**urtB (Urea ABC transporter), Pseudomonas putida**

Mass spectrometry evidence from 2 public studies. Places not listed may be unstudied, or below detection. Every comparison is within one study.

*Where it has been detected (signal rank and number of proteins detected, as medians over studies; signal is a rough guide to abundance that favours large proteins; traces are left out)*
* cultured cells: #1700 of 3700 (1 study)

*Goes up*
* CRISPRi PP_0368+PP_0528+PP_0812 vs control strain, in Pseudomonas putida KT2440 CRISPRi strains engineered for isoprenol production: 3.1× (n=3)
* CRISPRi PP_0368+PP_0751+PP_0812 vs control strain, in Pseudomonas putida KT2440 CRISPRi strains engineered for isoprenol production: 3.1× (n=3)
* CRISPRi PP_0368+PP_0751+PP_0813 vs control strain, in Pseudomonas putida KT2440 CRISPRi strains engineered for isoprenol production: 3.2× (n=3)
* CRISPRi PP_0813+PP_0814+PP_0815 vs control strain, in Pseudomonas putida KT2440 CRISPRi strains engineered for isoprenol production: 2.9× (n=3)
* CRISPRi PP_0814+PP_0815+PP_1506 vs control strain, in Pseudomonas putida KT2440 CRISPRi strains engineered for isoprenol production: 3.9× (n=3)

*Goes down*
* 0.5 uM PQQ vs DMSO, start-phase culture, in Pseudomonas putida KT2440 cells: 2.5× (n=4)
* 50 uM PQQ vs DMSO, start-phase culture, in Pseudomonas putida KT2440 cells: 4.4× (n=4)